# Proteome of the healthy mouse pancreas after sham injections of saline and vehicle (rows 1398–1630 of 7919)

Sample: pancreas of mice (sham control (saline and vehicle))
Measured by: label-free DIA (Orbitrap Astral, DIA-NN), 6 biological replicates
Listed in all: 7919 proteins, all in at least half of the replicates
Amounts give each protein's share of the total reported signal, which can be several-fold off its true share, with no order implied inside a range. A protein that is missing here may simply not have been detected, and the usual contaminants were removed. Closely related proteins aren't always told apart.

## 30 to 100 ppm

| Symbol | Accession | Description |
| --- | --- | --- |
| Aasdhppt | Q9CQF6 | L-aminoadipate-semialdehyde dehydrogenase-phosphopantetheinyl transferase |
| Aass | Q99K67 | Alpha-aminoadipic semialdehyde synthase, mitochondrial |
| Abcb9 | Q9JJ59 | ABC-type oligopeptide transporter ABCB9 |
| Acp6 | Q8BP40 | Lysophosphatidic acid phosphatase type 6 |
| Acsl1 | P41216 | Long-chain-fatty-acid--CoA ligase 1 |
| Alad | P10518 | Delta-aminolevulinic acid dehydratase |
| Alg2 | Q9DBE8 | Alpha-1,3/1,6-mannosyltransferase ALG2 |
| Ampd2 | Q9DBT5 | AMP deaminase 2 |
| Ap1g1 | P22892 | AP-1 complex subunit gamma-1 |
| Ap1m2 | Q9WVP1 | AP-1 complex subunit mu-2 |
| Ap1s1 | P61967 | AP-1 complex subunit sigma-1A |
| Ap2a1 | P17426 | AP-2 complex subunit alpha-1 |
| Ap3m1 | Q9JKC8 | AP-3 complex subunit mu-1 |
| Apc | Q61315 | Adenomatous polyposis coli protein |
| Aqp1 | Q02013 | Aquaporin-1 |
| Armc1 | Q9D7A8 | Armadillo repeat-containing protein 1 |
| Arpp19 | P56212 | cAMP-regulated phosphoprotein 19 |
| Atad3a | Q925I1 | ATPase family AAA domain-containing protein 3A |
| Atg3 | Q9CPX6 | Ubiquitin-like-conjugating enzyme ATG3 |
| Atl2 | Q6PA06 | Atlastin-2 |
| Atp6v1c1 | Q9Z1G3 | V-type proton ATPase subunit C 1 |
| B2m | P01887 | Beta-2-microglobulin |
| C1galt1c1 | Q9JMG2 | C1GALT1-specific chaperone 1 |
| Capn2 | O08529 | Calpain-2 catalytic subunit |
| Cast | P51125 | Calpastatin |
| Cc2d1b | Q8BRN9 | Coiled-coil and C2 domain-containing protein 1B |
| Cct6b | Q61390 | T-complex protein 1 subunit zeta-2 |
| Cdh1 | P09803 | Cadherin-1 |
| Cdk5 | P49615 | Cyclin-dependent kinase 5 |
| Cebpz | P53569 | CCAAT/enhancer-binding protein zeta |
| Ckap4 | Q8BMK4 | Cytoskeleton-associated protein 4 |
| Clic1 | Q9Z1Q5 | Chloride intracellular channel protein 1 |
| Cog4 | Q8R1U1 | Conserved oligomeric Golgi complex subunit 4 |
| Commd3 | Q63829 | COMM domain-containing protein 3 |
| Commd7 | Q8BG94 | COMM domain-containing protein 7 |
| Comt | O88587 | Catechol O-methyltransferase |
| Cops2 | P61202 | COP9 signalosome complex subunit 2 |
| Cops4 | O88544 | COP9 signalosome complex subunit 4 |
| Cops7a | Q9CZ04 | COP9 signalosome complex subunit 7a |
| Coro1b | Q9WUM3 | Coronin-1B |
| Cpsf1 | Q9EPU4 | Cleavage and polyadenylation specificity factor subunit 1 |
| Crk | Q64010 | Adapter molecule crk |
| Cyp3a13 | Q64464 | Cytochrome P450 3A13 |
| Czib | Q8BHG2 | CXXC motif containing zinc binding protein |
| Ddx17 | Q501J6 | Probable ATP-dependent RNA helicase DDX17 |
| Ddx19a | Q61655 | ATP-dependent RNA helicase DDX19A |
| Dhx15 | O35286 | ATP-dependent RNA helicase DHX15 |
| Dhx9 | O70133 | ATP-dependent RNA helicase A |
| Dmxl2 | Q8BPN8 | DmX-like protein 2 |
| Dnajb14 | Q149L6 | DnaJ homolog subfamily B member 14 |
| Dnm1l | Q8K1M6 | Dynamin-1-like protein |
| Dpt | Q9QZZ6 | Dermatopontin |
| Dpysl2 | O08553 | Dihydropyrimidinase-related protein 2 |
| Dync1i2 | O88487 | Cytoplasmic dynein 1 intermediate chain 2 |
| Ebp | P70245 | 3-beta-hydroxysteroid-Delta(8),Delta(7)-isomerase |
| Echdc3 | Q9D7J9 | Enoyl-CoA hydratase domain-containing protein 3, mitochondrial |
| Ecpas | Q6PDI5 | Proteasome adapter and scaffold protein ECM29 |
| Eef1e1 | Q9D1M4 | Eukaryotic translation elongation factor 1 epsilon-1 |
| Eif1a | Q60872 | Eukaryotic translation initiation factor 1A |
| Eif2b1 | Q99LC8 | Translation initiation factor eIF2B subunit alpha |
| Eif4a3 | Q91VC3 | Eukaryotic initiation factor 4A-III |
| Eif6 | O55135 | Eukaryotic translation initiation factor 6 |
| Elapor1 | A2AFS3 | Endosome/lysosome-associated apoptosis and autophagy regulator 1 |
| Elob | P62869 | Elongin-B |
| Elp1 | Q7TT37 | Elongator complex protein 1 |
| Emc2 | Q9CRD2 | ER membrane protein complex subunit 2 |
| Emc7 | Q9EP72 | Endoplasmic reticulum membrane protein complex subunit 7 |
| Ephx1 | Q9D379 | Epoxide hydrolase 1 |
| Ergic2 | Q9CR89 | Endoplasmic reticulum-Golgi intermediate compartment protein 2 |
| Ext2 | P70428 | Exostosin-2 |
| Fam110c | Q8VE94 | Protein FAM110C |
| Fam114a1 | Q9D281 | Protein Noxp20 |
| Fam162a | Q9D6U8 | Protein FAM162A |
| Fam174b | Q8K064 | Membrane protein FAM174B |
| Fam20b | Q8VCS3 | Glycosaminoglycan xylosylkinase |
| Fbn1 | Q61554 | Fibrillin-1 |
| Fdps | Q920E5 | Farnesyl pyrophosphate synthase |
| Flna | Q8BTM8 | Filamin-A |
| Fry | E9Q8I9 | Protein furry homolog |
| G6pdx | Q00612 | Glucose-6-phosphate 1-dehydrogenase X |
| Gale | Q8R059 | UDP-glucose 4-epimerase |
| Galk2 | Q68FH4 | N-acetylgalactosamine kinase |
| Gar1 | Q9CY66 | H/ACA ribonucleoprotein complex subunit 1 |
| Gc | P21614 | Vitamin D-binding protein |
| Gclc | P97494 | Glutamate--cysteine ligase catalytic subunit |
| Gfer | P56213 | FAD-linked sulfhydryl oxidase ALR |
| Golph3l | Q8R088 | Golgi phosphoprotein 3-like |
| Gpr108 | Q91WD0 | Protein GPR108 |
| Gpx3 | P46412 | Glutathione peroxidase 3 |
| Gsk3b | Q9WV60 | Glycogen synthase kinase-3 beta |
| Gstm7 | Q80W21 | Glutathione S-transferase Mu 7 |
| Gtf2f1 | Q3THK3 | General transcription factor IIF subunit 1 |
| H2-K1 | P01901 | H-2 class I histocompatibility antigen, K-B alpha chain |
| Hacd3 | Q8K2C9 | Very-long-chain (3R)-3-hydroxyacyl-CoA dehydratase 3 |
| Hdhd2 | Q3UGR5 | Haloacid dehalogenase-like hydrolase domain-containing protein 2 |
| Hint3 | Q9CPS6 | Adenosine 5'-monophosphoramidase HINT3 |
| Hmga1 | P17095 | High mobility group protein HMG-I/HMG-Y |
| Hmgb2 | P30681 | High mobility group protein B2 |
| Hmgcl | P38060 | Hydroxymethylglutaryl-CoA lyase, mitochondrial |
| Hnmt | Q91VF2 | Histamine N-methyltransferase |
| Hnrnpa0 | Q9CX86 | Heterogeneous nuclear ribonucleoprotein A0 |
| Hnrnpr | Q8VHM5 | Heterogeneous nuclear ribonucleoprotein Q |
| Hnrnpul2 | Q00PI9 | Heterogeneous nuclear ribonucleoprotein U-like protein 2 |
| Hook1 | Q8BIL5 | Protein Hook homolog 1 |
| Htra2 | Q9JIY5 | Serine protease HTRA2, mitochondrial |
| Igkc | P01837 | Immunoglobulin kappa constant |
| Inppl1 | Q6P549 | Phosphatidylinositol 3,4,5-trisphosphate 5-phosphatase 2 |
| Ipo7 | Q9EPL8 | Importin-7 |
| Irf3 | P70671 | Interferon regulatory factor 3 |
| Itgb1 | P09055 | Integrin beta-1 |
| Khdrbs1 | Q60749 | KH domain-containing, RNA-binding, signal transduction-associated protein 1 |
| Khk | P97328 | Ketohexokinase |
| Khsrp | Q3U0V1 | Far upstream element-binding protein 2 |
| Kif21a | Q9QXL2 | Kinesin-like protein KIF21A |
| Large2 | Q5XPT3 | Xylosyl- and glucuronyltransferase LARGE2 |
| Larp4 | Q8BWW4 | La-related protein 4 |
| Lcp1 | Q61233 | Plastin-2 |
| Man2c1 | Q91W89 | Alpha-mannosidase 2C1 |
| Maoa | Q64133 | Amine oxidase [flavin-containing] A |
| Maob | Q8BW75 | Amine oxidase [flavin-containing] B |
| Map2 | P20357 | Microtubule-associated protein 2 |
| Mcee | Q9D1I5 | Methylmalonyl-CoA epimerase, mitochondrial |
| Mknk1 | O08605 | MAP kinase-interacting serine/threonine-protein kinase 1 |
| Mms19 | Q9D071 | MMS19 nucleotide excision repair protein homolog |
| Mpc1 | P63030 | Mitochondrial pyruvate carrier 1 |
| Mpdu1 | Q9R0Q9 | Mannose-P-dolichol utilization defect 1 protein |
| Msi2 | Q920Q6 | RNA-binding protein Musashi homolog 2 |
| Mthfd2 | P18155 | Bifunctional methylenetetrahydrofolate dehydrogenase/cyclohydrolase, mitochondrial |
| Mtx2 | O88441 | Metaxin-2 |
| Mvp | Q9EQK5 | Major vault protein |
| Mycbp | Q9EQS3 | c-Myc-binding protein |
| Naalad2 | Q9CZR2 | N-acetylated-alpha-linked acidic dipeptidase 2 |
| Naga | Q9QWR8 | Alpha-N-acetylgalactosaminidase |
| Ndufb8 | Q9D6J5 | NADH dehydrogenase [ubiquinone] 1 beta subcomplex subunit 8, mitochondrial |
| Ndufb9 | Q9CQJ8 | NADH dehydrogenase [ubiquinone] 1 beta subcomplex subunit 9 |
| Nedd8 | P29595 | Ubiquitin-like protein NEDD8 |
| Nemf | Q8CCP0 | Ribosome quality control complex subunit NEMF |
| Nherf1 | P70441 | Na(+)/H(+) exchange regulatory cofactor NHE-RF1 |
| Nol7 | Q9D7Z3 | U3 small nucleolar RNA-associated protein NOL7 |
| Nono | Q99K48 | Non-POU domain-containing octamer-binding protein |
| Npepl1 | Q6NSR8 | Probable aminopeptidase NPEPL1 |
| Nup160 | Q9Z0W3 | Nuclear pore complex protein Nup160 |
| Oat | P29758 | Ornithine aminotransferase, mitochondrial |
| Osbp | Q3B7Z2 | Oxysterol-binding protein 1 |
| Osbpl2 | Q8BX94 | Oxysterol-binding protein-related protein 2 |
| Otulin | Q3UCV8 | Ubiquitin thioesterase otulin |
| Pafah1b1 | P63005 | Platelet-activating factor acetylhydrolase IB subunit beta |
| Pak2 | Q8CIN4 | Serine/threonine-protein kinase PAK 2 |
| Parp1 | P11103 | Poly [ADP-ribose] polymerase 1 |
| Pdhx | Q8BKZ9 | Pyruvate dehydrogenase protein X component, mitochondrial |
| Pdia5 | Q921X9 | Protein disulfide-isomerase A5 |
| Pfdn1 | Q9CWM4 | Prefoldin subunit 1 |
| Pgp | Q8CHP8 | Glycerol-3-phosphate phosphatase |
| Pitpna | P53810 | Phosphatidylinositol transfer protein alpha isoform |
| Pitrm1 | Q8K411 | Presequence protease, mitochondrial |
| Plod1 | Q9R0E2 | Procollagen-lysine,2-oxoglutarate 5-dioxygenase 1 |
| Plp2 | Q9R1Q7 | Proteolipid protein 2 |
| Pm20d1 | Q8C165 | N-fatty-acyl-amino acid synthase/hydrolase PM20D1 |
| Pnpo | Q91XF0 | Pyridoxine-5'-phosphate oxidase |
| Por | P37040 | NADPH--cytochrome P450 reductase |
| Ppic | P30412 | Peptidyl-prolyl cis-trans isomerase C |
| Ppid | Q9CR16 | Peptidyl-prolyl cis-trans isomerase D |
| Ppp3cb | P48453 | Serine/threonine-protein phosphatase 2B catalytic subunit beta isoform |
| Prep | Q9QUR6 | Prolyl endopeptidase |
| Prxl2a | Q9CYH2 | Peroxiredoxin-like 2A |
| Psmd4 | O35226 | 26S proteasome non-ATPase regulatory subunit 4 |
| Psmd5 | Q8BJY1 | 26S proteasome non-ATPase regulatory subunit 5 |
| Psph | Q99LS3 | Phosphoserine phosphatase |
| Pycard | Q9EPB4 | Apoptosis-associated speck-like protein containing a CARD |
| Pygb | Q8CI94 | Glycogen phosphorylase, brain form |
| Rab27a | Q9ERI2 | Ras-related protein Rab-27A |
| Rad23b | P54728 | UV excision repair protein RAD23 homolog B |
| Rap1gap | A2ALS5 | Rap1 GTPase-activating protein 1 |
| Rbbp7 | Q60973 | Histone-binding protein RBBP7 |
| Rbm8a | Q9CWZ3 | RNA-binding protein 8A |
| Reg3a | O09037 | Regenerating islet-derived protein 3-alpha |
| Rmdn3 | Q3UJU9 | Regulator of microtubule dynamics protein 3 |
| Rock1 | P70335 | Rho-associated protein kinase 1 |
| Rras | P10833 | Ras-related protein R-Ras |
| Rsl1d1 | Q8BVY0 | Ribosomal L1 domain-containing protein 1 |
| Rufy1 | Q8BIJ7 | RUN and FYVE domain-containing protein 1 |
| Rwdd1 | Q9CQK7 | RWD domain-containing protein 1 |
| Scfd2 | Q8BTY8 | Sec1 family domain-containing protein 2 |
| Scp2 | P32020 | Sterol carrier protein 2 |
| Sdhc | Q9CZB0 | Succinate dehydrogenase cytochrome b560 subunit, mitochondrial |
| Sec16a | E9QAT4 | Protein transport protein Sec16A |
| Sec23a | Q01405 | Protein transport protein Sec23A |
| Sf1 | Q64213 | Splicing factor 1 |
| Sf3b3 | Q921M3 | Splicing factor 3B subunit 3 |
| Sgpl1 | Q8R0X7 | Sphingosine-1-phosphate lyase 1 |
| Sigmar1 | O55242 | Sigma non-opioid intracellular receptor 1 |
| Sil1 | Q9EPK6 | Nucleotide exchange factor SIL1 |
| Slc25a10 | Q9QZD8 | Mitochondrial dicarboxylate carrier |
| Slc25a13 | Q9QXX4 | Electrogenic aspartate/glutamate antiporter SLC25A13, mitochondrial |
| Slc4a1 | P04919 | Band 3 anion transport protein |
| Smarcc2 | Q6PDG5 | SWI/SNF complex subunit SMARCC2 |
| Smu1 | Q3UKJ7 | WD40 repeat-containing protein SMU1 |
| Snf8 | Q9CZ28 | Vacuolar-sorting protein SNF8 |
| Snrpb/Snrpn | P27048 | Small nuclear ribonucleoprotein-associated protein B |
| Snx5 | Q9D8U8 | Sorting nexin-5 |
| Ssbp1 | Q9CYR0 | Single-stranded DNA-binding protein, mitochondrial |
| Stim2 | P83093 | Stromal interaction molecule 2 |
| Stk39 | Q9Z1W9 | STE20/SPS1-related proline-alanine-rich protein kinase |
| Stoml2 | Q99JB2 | Stomatin-like protein 2, mitochondrial |
| Supt5h | O55201 | Transcription elongation factor SPT5 |
| Tbc1d15 | Q9CXF4 | TBC1 domain family member 15 |
| Tbca | P48428 | Tubulin-specific chaperone A |
| Tln1 | P26039 | Talin-1 |
| Tmem14c | Q9CQN6 | Transmembrane protein 14C |
| Tnpo1 | Q8BFY9 | Transportin-1 |
| Tnrc18 | Q80WC3 | Trinucleotide repeat-containing gene 18 protein |
| Tpk1 | Q9R0M5 | Thiamine pyrophosphokinase 1 |
| Trabd | Q99JY4 | TraB domain-containing protein |
| Trim16 | Q99PP9 | Tripartite motif-containing protein 16 |
| Trim25 | Q61510 | E3 ubiquitin/ISG15 ligase TRIM25 |
| Txlna | Q6PAM1 | Alpha-taxilin |
| U2af1 | Q9D883 | Splicing factor U2AF 35 kDa subunit |
| U2af2 | P26369 | Splicing factor U2AF 65 kDa subunit |
| Uaca | Q8CGB3 | Uveal autoantigen with coiled-coil domains and ankyrin repeats |
| Ube2j1 | Q9JJZ4 | Ubiquitin-conjugating enzyme E2 J1 |
| Ube2m | P61082 | NEDD8-conjugating enzyme Ubc12 |
| Ubfd1 | Q78JW9 | Ubiquitin domain-containing protein UBFD1 |
| Uchl3 | Q9JKB1 | Ubiquitin carboxyl-terminal hydrolase isozyme L3 |
| Utrn | E9Q6R7 | Utrophin |
| Vkorc1 | Q9CRC0 | Vitamin K epoxide reductase complex subunit 1 |
| Vps29 | Q9QZ88 | Vacuolar protein sorting-associated protein 29 |
| Vps53 | Q8CCB4 | Vacuolar protein sorting-associated protein 53 homolog |
| Wdr11 | Q8K1X1 | WD repeat-containing protein 11 |
| Wdr36 | Q3TAQ9 | WD repeat domain 36 |
| Yipf5 | Q9EQQ2 | Protein YIPF5 |
| Ykt6 | Q9CQW1 | Synaptobrevin homolog YKT6 |
| Zmpste24 | Q80W54 | CAAX prenyl protease 1 homolog |
| Znf706 | Q9D115 | Zinc finger protein 706 |